Title: PA14_69110, Putative oxidoreductase, zinc-binding, Pseudomonas aeruginosa [A0A0H2ZIT8]

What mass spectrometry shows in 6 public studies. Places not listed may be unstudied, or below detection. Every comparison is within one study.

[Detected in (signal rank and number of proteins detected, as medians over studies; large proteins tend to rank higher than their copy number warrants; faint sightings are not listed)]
- cultured cells [no. 1200 of 2700 (5 studies, 960 to 1900)]
- pellicle biofilm [no. 1100 of 1800 (1 study)]

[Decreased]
- 3 h vs 1 h of growth, in Pseudomonas aeruginosa PA14 liquid cultures: 1.6× (n=4)